## SIN3A HDAC_interact domain-containing protein, Gallus gallus [E1BX21]

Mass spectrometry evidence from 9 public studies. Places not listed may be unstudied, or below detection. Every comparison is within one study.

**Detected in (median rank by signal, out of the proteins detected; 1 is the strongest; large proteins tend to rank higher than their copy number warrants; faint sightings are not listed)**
* bursa of Fabricius (Gallus gallus with Reticuloendotheliosis virus)  no. 800 of 5600 (1 study)
* chondrogenic micromass culture  no. 970 of 5900 (1 study)
* DT40 cells  no. 1100 of 5100 (2 studies, 660 to 1600)
* midbrain  no. 1700 of 5800 (1 study)
* brain  no. 3400 of 6300 (1 study)
* liver  no. 3600 of 5300 (1 study)

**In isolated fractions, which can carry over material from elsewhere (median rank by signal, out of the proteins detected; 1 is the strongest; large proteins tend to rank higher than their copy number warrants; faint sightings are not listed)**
* DT40 cells, chromatin  no. 640 of 4200 (1 study)

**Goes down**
* day 15 vs day 1 of chondrogenic culture, in chondrogenic micromass cultures from chicken embryonic limb bud chondroprogenitor cells: 2x (n=3)
* day 6 vs day 1 of chondrogenic culture, in chondrogenic micromass cultures from chicken embryonic limb bud chondroprogenitor cells: 1.8x (n=3)

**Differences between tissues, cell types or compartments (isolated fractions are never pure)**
* migrasomes (collagen) vs cell body, in Gallus gallus embryo cells: 2.5x lower (n=3)
* migrasomes (trypsin) vs cell body, in Gallus gallus embryo cells: 2.3x lower (n=2)

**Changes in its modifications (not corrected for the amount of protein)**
* S861 phosphorylation (E1BX21): 4 h incubation at 37.8 °C vs diapause, in chicken embryos (blastoderm): 1.6x higher (n=3)